**Set Protein SET in Drosophila melanogaster [P53997]**

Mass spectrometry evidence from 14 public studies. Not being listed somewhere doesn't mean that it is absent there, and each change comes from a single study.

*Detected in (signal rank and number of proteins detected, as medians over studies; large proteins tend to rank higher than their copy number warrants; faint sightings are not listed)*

embryo — no. 430 of 1600 (1 study)
preblastoderm embryo extract — no. 630 of 2500 (1 study)
prepupa — no. 1200 of 6900 (1 study)
S2R+ cells — no. 1000 of 4200 (1 study)
S2 cells (Drosophila melanogaster with Cricket paralysis virus) — no. 690 of 1400 (1 study)
S2 cells — no. 720 of 1400 (1 study)
larva — no. 1400 of 5100 (2 studies, 1300 to 1500)
testis — no. 2000 of 5700 (1 study)
whole body — no. 2100 of 4900 (2 studies, 1000 to 3100)
head — no. 2200 of 5300 (3 studies, 1800 to 2300)

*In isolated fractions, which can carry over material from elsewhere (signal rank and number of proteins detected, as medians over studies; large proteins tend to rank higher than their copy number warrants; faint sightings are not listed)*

embryo, nucleus — no. 260 of 3600 (1 study)
L2-4 cells, cytoplasm — no. 260 of 3300 (1 study)
L2-4 cells, soluble nuclear extract — no. 290 of 3800 (1 study)
L2-4 cells, final pellet — no. 350 of 3300 (1 study)
L2-4 cells, membranes — no. 410 of 3900 (1 study)
L2-4 cells, chromatin — no. 480 of 3400 (1 study)
Kc167 cells, nucleus — no. 1000 of 3600 (1 study)